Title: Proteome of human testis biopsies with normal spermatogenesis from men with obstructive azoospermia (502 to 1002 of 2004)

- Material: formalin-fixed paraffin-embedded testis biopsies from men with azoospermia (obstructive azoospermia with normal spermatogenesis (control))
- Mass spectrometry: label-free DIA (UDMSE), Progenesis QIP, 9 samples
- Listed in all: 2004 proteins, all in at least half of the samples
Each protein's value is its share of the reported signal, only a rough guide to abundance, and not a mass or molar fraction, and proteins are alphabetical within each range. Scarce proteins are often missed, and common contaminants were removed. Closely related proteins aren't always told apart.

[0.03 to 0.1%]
Gene name	Protein name
A1BG	Alpha-1B-glycoprotein
AARS1	Alanine--tRNA ligase, cytoplasmic
ABCE1	ATP-binding cassette sub-family E member 1
ABHD10	Palmitoyl-protein thioesterase ABHD10, mitochondrial
ACAA1	3-ketoacyl-CoA thiolase, peroxisomal
ACE2	Angiotensin-converting enzyme 2
ACRBP	Acrosin-binding protein
ACSS1	Acetyl-coenzyme A synthetase 2-like, mitochondrial
ACTN2	Alpha-actinin-2
ACTN4	Alpha-actinin-4
ACTR1A/ACTR1B	Alpha-centractin
ACTR2	Actin-related protein 2
ADAD1	Adenosine deaminase domain-containing protein 1
ADD3	Gamma-adducin
AHSA1	Activator of 90 kDa heat shock protein ATPase homolog 1
AKAP4	A-kinase anchor protein 4
ALDH1A3	Retinaldehyde dehydrogenase 3
ALDH3A2	Aldehyde dehydrogenase family 3 member A2
ANKRD6	Ankyrin repeat domain-containing protein 6
ANXA7	Annexin A7
AP1B1	AP-1 complex subunit beta-1
AP2M1	AP-2 complex subunit mu
APOE	Apolipoprotein E
ARF1/ARF3/ARL17A	ADP-ribosylation factor 1
ARF4	ADP-ribosylation factor 4
ARFIP1	Arfaptin-1
ARHGAP1	Rho GTPase-activating protein 1
ARL6IP5	PRA1 family protein 3
ARPC4	Actin-related protein 2/3 complex subunit 4
ART3	Ecto-ADP-ribosyltransferase 3
ASRGL1	Isoaspartyl peptidase/L-asparaginase
ASS1	Argininosuccinate synthase
ATP1A3	Sodium/potassium-transporting ATPase subunit alpha-3
ATP2A2	Sarcoplasmic/endoplasmic reticulum calcium ATPase 2
ATP2B1	Plasma membrane calcium-transporting ATPase 1
ATP6V1A	V-type proton ATPase catalytic subunit A
ATXN10	Ataxin-10
BDH2	Dehydrogenase/reductase SDR family member 6
C9	Complement component C9
CALU	Calumenin
CAMK2D	Calcium/calmodulin-dependent protein kinase type II subunit delta
CAND2	Cullin-associated NEDD8-dissociated protein 2
CAPG	Macrophage-capping protein
CAPZA1	F-actin-capping protein subunit alpha-1
CBR3	Carbonyl reductase [NADPH] 3
CCDC71	Coiled-coil domain-containing protein 71
CCDC88A	Girdin
CCN5	CCN family member 5
CDK14	Cyclin-dependent kinase 14
CDS2	Phosphatidate cytidylyltransferase 2
CEP295NL	CEP295 N-terminal-like protein
CFAP74	Cilia- and flagella-associated protein 74
CFHR5	Complement factor H-related protein 5
CFL1	Cofilin-1
CHCHD3	MICOS complex subunit MIC19
CHIC2	Cysteine-rich hydrophobic domain-containing protein 2
CKB	Creatine kinase B-type
CLGN	Calmegin
CNDP2	Cytosolic non-specific dipeptidase
CNPY2	Protein canopy homolog 2
COL2A1	Collagen alpha-1(II) chain
COMT	Catechol O-methyltransferase
COPS4	COP9 signalosome complex subunit 4
CPA3	Mast cell carboxypeptidase A
CPNE1	Copine-1
CPNE3	Copine-3
CPNE7	Copine-7
CPSF6	Cleavage and polyadenylation specificity factor subunit 6
CRYZ	Quinone oxidoreductase
CS	Citrate synthase, mitochondrial
CTTN	Src substrate cortactin
CUL3	Cullin-3
CYP51A1	Lanosterol 14-alpha demethylase
CYRIB	CYFIP-related Rac1 interactor B
DAZAP1	DAZ-associated protein 1
DCTN2	Dynactin subunit 2
DDAH1	N(G),N(G)-dimethylarginine dimethylaminohydrolase 1
DDX3Y	ATP-dependent RNA helicase DDX3Y
DDX5	Probable ATP-dependent RNA helicase DDX5
DEF6	Differentially expressed in FDCP 6 homolog
DHCR24	Delta(24)-sterol reductase
DHCR7	7-dehydrocholesterol reductase
DLAT	Dihydrolipoyllysine-residue acetyltransferase component of pyruvate dehydrogenase complex, mitochondrial
DLD	Dihydrolipoyl dehydrogenase, mitochondrial
DNM1L	Dynamin-1-like protein
DNM2	Dynamin-2
EEF1B2	Elongation factor 1-beta
EEF1D	Elongation factor 1-delta
EIF4G1	Eukaryotic translation initiation factor 4 gamma 1
EIF4H	Eukaryotic translation initiation factor 4H
EIF5A/EIF5AL1/EIF5A2	Eukaryotic translation initiation factor 5A-1
ELAVL1	ELAV-like protein 1
EPB41L2	Band 4.1-like protein 2
ETF1	Eukaryotic peptide chain release factor subunit 1
FAF2	FAS-associated factor 2
FARP2	FERM, ARHGEF and pleckstrin domain-containing protein 2
FARSB	Phenylalanine--tRNA ligase beta subunit
FAU	Ubiquitin-like FUBI-ribosomal protein eS30 fusion protein
FBL	rRNA 2'-O-methyltransferase fibrillarin
FERMT2	Fermitin family homolog 2
FGA	Fibrinogen alpha chain
FGF8	Fibroblast growth factor 8
FH	Fumarate hydratase, mitochondrial
FHL1	Four and a half LIM domains protein 1
FKBP5	Peptidyl-prolyl cis-trans isomerase FKBP5
FKBP8	Peptidyl-prolyl cis-trans isomerase FKBP8
GAA	Lysosomal alpha-glucosidase
GATM	Glycine amidinotransferase, mitochondrial
GFAP	Glial fibrillary acidic protein
GFPT1	Glutamine--fructose-6-phosphate aminotransferase [isomerizing] 1
GLUL	Glutamine synthetase
GMPS	GMP synthase [glutamine-hydrolyzing]
GNAI2	Guanine nucleotide-binding protein G(i) subunit alpha-2
GNAT1	Guanine nucleotide-binding protein G(t) subunit alpha-1
GOLGA3	Golgin subfamily A member 3
GPD2	Glycerol-3-phosphate dehydrogenase, mitochondrial
GSR	Glutathione reductase, mitochondrial
GYG1	Glycogenin-1
H2AZ1/H2AZ2	Histone H2A.Z
H2BC1	Histone H2B type 1-A
HADH	Hydroxyacyl-coenzyme A dehydrogenase, mitochondrial
HNRNPA0	Heterogeneous nuclear ribonucleoprotein A0
HNRNPLL	Heterogeneous nuclear ribonucleoprotein L-like
HNRNPUL2	Heterogeneous nuclear ribonucleoprotein U-like protein 2
HP1BP3	Heterochromatin protein 1-binding protein 3
HPX	Hemopexin
HSP90AB4P	Putative heat shock protein HSP 90-beta 4
HSP90B2P	Putative endoplasmin-like protein
HSPA14	Heat shock 70 kDa protein 14
IDH2	Isocitrate dehydrogenase [NADP], mitochondrial
IFT122	Intraflagellar transport protein 122 homolog
IGHA1/IGHA2	Immunoglobulin heavy constant alpha 1
IMPA1	Inositol monophosphatase 1
KANK2	KN motif and ankyrin repeat domain-containing protein 2
KIT	Mast/stem cell growth factor receptor Kit
KLC2	Kinesin light chain 2
LAMP1	Lysosome-associated membrane glycoprotein 1
LCK	Tyrosine-protein kinase Lck
LCP1	Plastin-2
LRRC47	Leucine-rich repeat-containing protein 47
LYPLA1	Acyl-protein thioesterase 1
LZTFL1	Leucine zipper transcription factor-like protein 1
MAP9	Microtubule-associated protein 9
MAPRE1	Microtubule-associated protein RP/EB family member 1
MCM6	DNA replication licensing factor MCM6
MCM8	DNA helicase MCM8
MLEC	Malectin
MRGPRF	Mas-related G-protein coupled receptor member F
MSN	Moesin
MT-CO2	Cytochrome c oxidase subunit 2
MTCH2	Mitochondrial carrier homolog 2
MTDH	Protein LYRIC
MTUS1	Microtubule-associated tumor suppressor 1
MYH13	Myosin-13
NAA10	N-alpha-acetyltransferase 10
NAE1	NEDD8-activating enzyme E1 regulatory subunit
NARS1	Asparagine--tRNA ligase, cytoplasmic
NDUFS1	NADH-ubiquinone oxidoreductase 75 kDa subunit, mitochondrial
NDUFS3	NADH dehydrogenase [ubiquinone] iron-sulfur protein 3, mitochondrial
NECTIN2	Nectin-2
NIN	Ninein
NME2	Nucleoside diphosphate kinase B
NONO	Non-POU domain-containing octamer-binding protein
NPC2	NPC intracellular cholesterol transporter 2
NPLOC4	Nuclear protein localization protein 4 homolog
NR2F1	COUP transcription factor 1
NSFL1C	NSFL1 cofactor p47
NUDC	Nuclear migration protein nudC
NUP54	Nucleoporin p54
OPA1	Dynamin-like GTPase OPA1, mitochondrial
OTUB1	Ubiquitin thioesterase OTUB1
PAFAH1B1	Platelet-activating factor acetylhydrolase IB subunit beta
PAFAH1B2	Platelet-activating factor acetylhydrolase IB subunit alpha2
PARP1	Poly [ADP-ribose] polymerase 1
PDCD4	Programmed cell death protein 4
PDHB	Pyruvate dehydrogenase E1 component subunit beta, mitochondrial
PDIA5	Protein disulfide-isomerase A5
PDXDC1/PDXDC2P	Pyridoxal-dependent decarboxylase domain-containing protein 1
PDXK	Pyridoxal kinase
PFKP	ATP-dependent 6-phosphofructokinase, platelet type
PGK2	Phosphoglycerate kinase 2
PGP	Glycerol-3-phosphate phosphatase
PGRMC2	Membrane-associated progesterone receptor component 2
PHGDH	D-3-phosphoglycerate dehydrogenase
PIKFYVE	1-phosphatidylinositol 3-phosphate 5-kinase
PITRM1	Presequence protease, mitochondrial
PIWIL1	Piwi-like protein 1
PLXNA1	Plexin-A1
PLXNA2	Plexin-A2
PPL	Periplakin
PPP2R1B	Serine/threonine-protein phosphatase 2A 65 kDa regulatory subunit A beta isoform
PRAF2	PRA1 family protein 2
PRKAR1A/PRKAR1B	cAMP-dependent protein kinase type I-alpha regulatory subunit
PRKAR2B	cAMP-dependent protein kinase type II-beta regulatory subunit
PRMT1	Protein arginine N-methyltransferase 1
PRMT5	Protein arginine N-methyltransferase 5
PRPF6	Pre-mRNA-processing factor 6
PRPH	Peripherin
PRPSAP1	Phosphoribosyl pyrophosphate synthase-associated protein 1
PSMA1	Proteasome subunit alpha type-1
PSMA2	Proteasome subunit alpha type-2
PSMB5	Proteasome subunit beta type-5
PSMB6	Proteasome subunit beta type-6
PSMC1	26S proteasome regulatory subunit 4
PSMD12	26S proteasome non-ATPase regulatory subunit 12
PSMD13	26S proteasome non-ATPase regulatory subunit 13
PSMD3	26S proteasome non-ATPase regulatory subunit 3
PSMD5	26S proteasome non-ATPase regulatory subunit 5
PSMD6	26S proteasome non-ATPase regulatory subunit 6
PSMD7	26S proteasome non-ATPase regulatory subunit 7
PTGES3	Prostaglandin E synthase 3
RAB11A/RAB11B	Ras-related protein Rab-11A
RAB14	Ras-related protein Rab-14
RAB18	Ras-related protein Rab-18
RAB2A	Ras-related protein Rab-2A
RAB6B/RAB30	Ras-related protein Rab-6B
RANBP1	Ran-specific GTPase-activating protein
RBMXL3	RNA-binding motif protein, X-linked-like-3
RCN2	Reticulocalbin-2
RLF	Zinc finger protein Rlf
RPL12	Large ribosomal subunit protein uL11
RPL14	Large ribosomal subunit protein eL14
RPL23A	Large ribosomal subunit protein uL23
RPL24	Large ribosomal subunit protein eL24
RPL31	Large ribosomal subunit protein eL31
RPL8	Large ribosomal subunit protein uL2
RPL9	Large ribosomal subunit protein uL6
RPS10/RPS10P5	Small ribosomal subunit protein eS10
RPS11	Small ribosomal subunit protein uS17
RPS19	Small ribosomal subunit protein eS19
RPS7	Small ribosomal subunit protein eS7
RTCB	RNA-splicing ligase RtcB homolog
RUVBL2	RuvB-like 2
SAR1A	Small COPII coat GTPase SAR1A
SARNP	SAP domain-containing ribonucleoprotein
SARS1	Serine--tRNA ligase, cytoplasmic
SF1	Splicing factor 1
SLC25A5	ADP/ATP translocase 2
SLC27A3	Long-chain fatty acid transport protein 3
SLC3A2	Amino acid transporter heavy chain SLC3A2
SLMAP	Sarcolemmal membrane-associated protein
SNRPD1	Small nuclear ribonucleoprotein Sm D1
SNTB2	Beta-2-syntrophin
SNW1	SNW domain-containing protein 1
SNX12	Sorting nexin-12
SOD1	Superoxide dismutase [Cu-Zn]
SRC	Proto-oncogene tyrosine-protein kinase Src
SRSF1	Serine/arginine-rich splicing factor 1
SRSF10	Serine/arginine-rich splicing factor 10
SRSF3	Serine/arginine-rich splicing factor 3
STAT1	Signal transducer and activator of transcription 1-alpha/beta
STT3A	Dolichyl-diphosphooligosaccharide--protein glycosyltransferase subunit STT3A
SUCLG2	Succinate--CoA ligase [GDP-forming] subunit beta, mitochondrial
SUGT1	Protein SGT1 homolog
TALDO1	Transaldolase
TBC1D25	TBC1 domain family member 25
TBCB	Tubulin-folding cofactor B
TCEAL5	Transcription elongation factor A protein-like 5
TKFC	Triokinase/FMN cyclase
TMED4	Transmembrane emp24 domain-containing protein 4
TMED9	Transmembrane emp24 domain-containing protein 9
TMX1	Thioredoxin-related transmembrane protein 1
TNPO1	Transportin-1
TOP2B	DNA topoisomerase 2-beta
TPM4	Tropomyosin alpha-4 chain
TPP1	Tripeptidyl-peptidase 1
TPSB2/TPSAB1/TPSD1	Tryptase beta-2
TRA2B	Transformer-2 protein homolog beta
TSKS	Testis-specific serine kinase substrate
TUBA3E	Tubulin alpha-3E chain
TUBB3	Tubulin beta-3 chain
TXNDC5	Thioredoxin domain-containing protein 5
UCHL1	Ubiquitin carboxyl-terminal hydrolase isozyme L1
UGP2	UTP--glucose-1-phosphate uridylyltransferase
UQCRC1	Cytochrome b-c1 complex subunit 1, mitochondrial
UQCRC2	Cytochrome b-c1 complex subunit 2, mitochondrial
USO1	General vesicular transport factor p115
USP14	Ubiquitin carboxyl-terminal hydrolase 14
VDAC1	Non-selective voltage-gated ion channel VDAC1
VPS35	Vacuolar protein sorting-associated protein 35
XPNPEP3	Xaa-Pro aminopeptidase 3
YBX3	Y-box-binding protein 3
YWHAB	14-3-3 protein beta/alpha
YWHAG	14-3-3 protein gamma

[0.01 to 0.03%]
Symbol	Protein
AASDHPPT	L-aminoadipate-semialdehyde dehydrogenase-phosphopantetheinyl transferase
ABCD1	ATP-binding cassette sub-family D member 1
ACOX1	Peroxisomal acyl-coenzyme A oxidase 1
ACP1	Low molecular weight phosphotyrosine protein phosphatase
ADRM1	Proteasomal ubiquitin receptor ADRM1
AK2	Adenylate kinase 2, mitochondrial
AKR1A1	Aldo-keto reductase family 1 member A1
AKR1B1	Aldo-keto reductase family 1 member B1
AKR1C3	Aldo-keto reductase family 1 member C3
ALDH1B1	Aldehyde dehydrogenase X, mitochondrial
ALDH3A1	Aldehyde dehydrogenase, dimeric NADP-preferring
ALDOC	Fructose-bisphosphate aldolase C
AMBP	Protein AMBP
ANKMY1	Ankyrin repeat and MYND domain-containing protein 1
ANKRD35	Ankyrin repeat domain-containing protein 35
ANP32A	Acidic leucine-rich nuclear phosphoprotein 32 family member A
AOC3	Amine oxidase [copper-containing] 3
APEX1	DNA repair nuclease/redox regulator APEX1
APOH	Beta-2-glycoprotein 1
ARHGAP21	Rho GTPase-activating protein 21
ARHGEF38	Rho guanine nucleotide exchange factor 38
ARL3	ADP-ribosylation factor-like protein 3
ASB9	Ankyrin repeat and SOCS box protein 9
ATP5PO	ATP synthase peripheral stalk subunit OSCP, mitochondrial
BLMH	Bleomycin hydrolase
BPNT1	3'(2'),5'-bisphosphate nucleotidase 1
BSG	Basigin
BZW1	eIF5-mimic protein 2
CALB2	Calretinin
CALM1/CALM2/CALM3	Calmodulin-1
CAPN5	Calpain-5
CAST	Calpastatin
CAV1	Caveolin-1
CBX3	Chromobox protein homolog 3
CCDC158	Coiled-coil domain-containing protein 158
CCDC185	Coiled-coil domain-containing protein 185
CDC42/RHOJ	Cell division control protein 42 homolog
CDC42BPB	Serine/threonine-protein kinase MRCK beta
CDK12/CDK6/CDK15	Cyclin-dependent kinase 12
CDK3	Cyclin-dependent kinase 3
CFL2	Cofilin-2
CKAP5	Cytoskeleton-associated protein 5
CLIC1	Chloride intracellular channel protein 1
CLTCL1	Clathrin heavy chain 2
CNBP	CCHC-type zinc finger nucleic acid binding protein
COL15A1	Collagen alpha-1(XV) chain
COPG1	Coatomer subunit gamma-1
CSRP1	Cysteine and glycine-rich protein 1
CSTB	Cystatin-B
CTSG	Cathepsin G
DCTN1	Dynactin subunit 1
DENND4C	DENN domain-containing protein 4C
DHX15	ATP-dependent RNA helicase DHX15
DNAJA1	DnaJ homolog subfamily A member 1
DPEP3	Dipeptidase 3
EIF4A1	Eukaryotic initiation factor 4A-I
EIF4A2	Eukaryotic initiation factor 4A-II
ENO2	Gamma-enolase
ENTPD1	Ectonucleoside triphosphate diphosphohydrolase 1
EPPIN	Eppin
ERLIN2	Erlin-2
ERP44	Endoplasmic reticulum resident protein 44
ETFB	Electron transfer flavoprotein subunit beta
FAH	Fumarylacetoacetase
FARSA	Phenylalanine--tRNA ligase alpha subunit
FBLN5	Fibulin-5
FDFT1	Squalene synthase
FGB	Fibrinogen beta chain
FGF9	Fibroblast growth factor 9
FUS	RNA-binding protein FUS
GBF1	Golgi-specific brefeldin A-resistance guanine nucleotide exchange factor 1
GLRX3	Glutaredoxin-3
GNB1	Guanine nucleotide-binding protein G(I)/G(S)/G(T) subunit beta-1
GNB2	Guanine nucleotide-binding protein G(I)/G(S)/G(T) subunit beta-2
GNB3	Guanine nucleotide-binding protein G(I)/G(S)/G(T) subunit beta-3
GPX3	Glutathione peroxidase 3
GSTM2	Glutathione S-transferase Mu 2
GSTP1	Glutathione S-transferase P
H3-3A/H3C15/H3-4/…	Histone H3.3
HDGFL1	Hepatoma-derived growth factor-like protein 1
HDHD2	Haloacid dehalogenase-like hydrolase domain-containing protein 2
HEBP1	Heme-binding protein 1
HEXB	Beta-hexosaminidase subunit beta
HIBCH	3-hydroxyisobutyryl-CoA hydrolase, mitochondrial
HMGB2	High mobility group protein B2
HNRNPC	Heterogeneous nuclear ribonucleoproteins C1/C2
HSD17B12	Very-long-chain 3-oxoacyl-CoA reductase
HSP90AA5P	Putative heat shock protein HSP 90-alpha A5
ITGB1	Integrin beta-1
LAMC3	Laminin subunit gamma-3
LARS1	Leucine--tRNA ligase, cytoplasmic
LGALS3	Galectin-3
LMAN2	Vesicular integral-membrane protein VIP36
LTA4H	Leukotriene A-4 hydrolase
MANF	Mesencephalic astrocyte-derived neurotrophic factor
MAP3K1	Mitogen-activated protein kinase kinase kinase 1
MARCKS	Myristoylated alanine-rich C-kinase substrate
MAT2A	S-adenosylmethionine synthase isoform type-2
MCM7	DNA replication licensing factor MCM7
ME3	NADP-dependent malic enzyme, mitochondrial
MESD	LRP chaperone MESD
MFAP2	Microfibrillar-associated protein 2
MOV10	Helicase MOV-10
MRC2	C-type mannose receptor 2
MYL9	Myosin regulatory light polypeptide 9
MYLK/MAPK13/MAPK8/…	Myosin light chain kinase, smooth muscle
NAP1L4	Nucleosome assembly protein 1-like 4
NAPA	Alpha-soluble NSF attachment protein
NDUFV2	NADH dehydrogenase [ubiquinone] flavoprotein 2, mitochondrial
NME9	Thioredoxin domain-containing protein 6
NPEPPS/NPEPPSL1	Puromycin-sensitive aminopeptidase
NPHP3	Nephrocystin-3
NSF	Vesicle-fusing ATPase
NUCB2	Nucleobindin-2
NUDT21	Cleavage and polyadenylation specificity factor subunit 5
OGN	Mimecan
OSTF1	Osteoclast-stimulating factor 1
OXSR1	Serine/threonine-protein kinase OSR1
PABPC1L	Polyadenylate-binding protein 1-like
PABPC4	Polyadenylate-binding protein 4
PACSIN1	Protein kinase C and casein kinase substrate in neurons protein 1
PCCB	Propionyl-CoA carboxylase beta chain, mitochondrial
PCK2	Phosphoenolpyruvate carboxykinase [GTP], mitochondrial
PCYT2	Ethanolamine-phosphate cytidylyltransferase
PDCD6IP	Programmed cell death 6-interacting protein
PDGFRA	Platelet-derived growth factor receptor alpha
PDK3	[Pyruvate dehydrogenase (acetyl-transferring)] kinase isozyme 3, mitochondrial
PDLIM7	PDZ and LIM domain protein 7
PGM1	Phosphoglucomutase-1
PGM2	Phosphopentomutase
PITHD1	PITH domain-containing protein 1
PIWIL2	Piwi-like protein 2
PMFBP1	Polyamine-modulated factor 1-binding protein 1
PPA1	Inorganic pyrophosphatase
PPP1CA	Serine/threonine-protein phosphatase PP1-alpha catalytic subunit
PPP1CC	Serine/threonine-protein phosphatase PP1-gamma catalytic subunit
PREB	Guanine nucleotide-exchange factor SEC12
PRELP	Prolargin
PROB1	Proline-rich basic protein 1
PRPS1	Ribose-phosphate pyrophosphokinase 1
PRXL2A	Peroxiredoxin-like 2A
PSAT1	Phosphoserine aminotransferase
PSMA7	Proteasome subunit alpha type-7
PSMB3	Proteasome subunit beta type-3
PSMC5	26S proteasome regulatory subunit 8
PSMD11	26S proteasome non-ATPase regulatory subunit 11
PYGL	Glycogen phosphorylase, liver form
RAB2B	Ras-related protein Rab-2B
RAB33B	Ras-related protein Rab-33B
RAB5A	Ras-related protein Rab-5A
RACK1	Small ribosomal subunit protein RACK1
RALY	RNA-binding protein Raly
RANGAP1	Ran GTPase-activating protein 1
RBM4	RNA-binding protein 4
REEP6	Receptor expression-enhancing protein 6
RNF187	E3 ubiquitin-protein ligase RNF187
RPGRIP1L	Protein fantom
RPL15	Large ribosomal subunit protein eL15
RPL22	Large ribosomal subunit protein eL22
RPL27A	Large ribosomal subunit protein uL15
RPL29	Large ribosomal subunit protein eL29
RPL3	Large ribosomal subunit protein uL3
RPLP0	Large ribosomal subunit protein uL10
RPS14	Small ribosomal subunit protein uS11
RPS17	Small ribosomal subunit protein eS17
RPS25	Small ribosomal subunit protein eS25
RRAS	Ras-related protein R-Ras
SAE1	SUMO-activating enzyme subunit 1
SATB2	DNA-binding protein SATB2
SCARB2	Lysosome membrane protein 2
SCRN1	Secernin-1
SEC23A	Protein transport protein Sec23A
SELENBP1	Methanethiol oxidase
SEPTIN10	Septin-10
SERPINB9	Serpin B9
SESTD1	SEC14 domain and spectrin repeat-containing protein 1
SETSIP/SET	Protein SETSIP
SF3B3	Splicing factor 3B subunit 3
SH3BGRL	Adapter SH3BGRL
SHCBP1L	Testicular spindle-associated protein SHCBP1L
SLC25A12	Electrogenic aspartate/glutamate antiporter SLC25A12, mitochondrial
SLC2A14/SLC2A3	Solute carrier family 2, facilitated glucose transporter member 14
SLFN13	Schlafen family member 13
SMPD3	Sphingomyelin phosphodiesterase 3
SNRPD3	Small nuclear ribonucleoprotein Sm D3
SORBS1	Sorbin and SH3 domain-containing protein 1
SORT1	Sortilin
SRP14	Signal recognition particle 14 kDa protein
SRRT	Serrate RNA effector molecule homolog
SRSF2/SRSF8	Serine/arginine-rich splicing factor 2
SRSF4	Serine/arginine-rich splicing factor 4
SSBP1	Single-stranded DNA-binding protein, mitochondrial
STK25/STK24	Serine/threonine-protein kinase 25
STK26	Serine/threonine-protein kinase 26
STOML2	Stomatin-like protein 2, mitochondrial
STX12	Syntaxin-12
TAGLN	Transgelin
TARDBP	TAR DNA-binding protein 43
TBC1D1	TBC1 domain family member 1
TBL2	Transducin beta-like protein 2
TGM2	Protein-glutamine gamma-glutamyltransferase 2
THRAP3	Thyroid hormone receptor-associated protein 3
TMED10	Transmembrane emp24 domain-containing protein 10
TOR1AIP1	Torsin-1A-interacting protein 1
TPM3	Tropomyosin alpha-3 chain
TSNAX	Translin-associated protein X
TST	Thiosulfate sulfurtransferase
TUBB6	Tubulin beta-6 chain
TUBB8	Tubulin beta-8 chain
TXNL1	Thioredoxin-like protein 1
UBE2L3	Ubiquitin-conjugating enzyme E2 L3
VAPB	Vesicle-associated membrane protein-associated protein B/C
VDAC3	Non-selective voltage-gated ion channel VDAC3
VPS18	Vacuolar protein sorting-associated protein 18 homolog
VPS4B	Vacuolar protein sorting-associated protein 4B
WDR77	Methylosome protein WDR77
ZYX	Zyxin